**ERO1, ER oxidoreductin in Candida albicans**

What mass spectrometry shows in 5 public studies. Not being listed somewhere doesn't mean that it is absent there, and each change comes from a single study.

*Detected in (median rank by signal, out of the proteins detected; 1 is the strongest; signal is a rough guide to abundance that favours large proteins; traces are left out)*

cultured cells  rank 640 of 3600 (3 studies, 590 to 1500)
bone marrow-derived macrophages (Mus musculus with Candida albicans)  rank 3400 of 9300 (1 study)

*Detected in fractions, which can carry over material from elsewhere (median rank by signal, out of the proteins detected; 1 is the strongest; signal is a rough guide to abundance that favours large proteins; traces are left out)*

cultured cells, mitochondria  rank 380 of 2000 (1 study)